== Bos taurus UBX domain-containing protein 6 (UBXN6) ==

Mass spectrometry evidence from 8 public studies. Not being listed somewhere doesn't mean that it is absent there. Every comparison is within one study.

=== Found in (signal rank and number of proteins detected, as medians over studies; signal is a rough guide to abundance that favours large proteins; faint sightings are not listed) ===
• sperm | #690 of 2100 (2 studies, 680 to 700)
• myoblasts | #2100 of 4800 (1 study)
• arcuate nucleus | #2000 of 4300 (1 study)
• kidney | #2300 of 5200 (1 study)
• anterior pituitary | #2300 of 3800 (1 study)

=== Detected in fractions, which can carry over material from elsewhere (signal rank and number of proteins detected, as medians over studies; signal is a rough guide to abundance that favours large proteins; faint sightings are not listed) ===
• rod outer segments, membranes | #200 of 2900 (1 study)

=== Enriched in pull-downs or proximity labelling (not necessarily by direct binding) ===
• anti-alpha4s pull-down vs OX8 control antibody pull-down [immunoprecipitates from bovine testis]: 13x (n=4)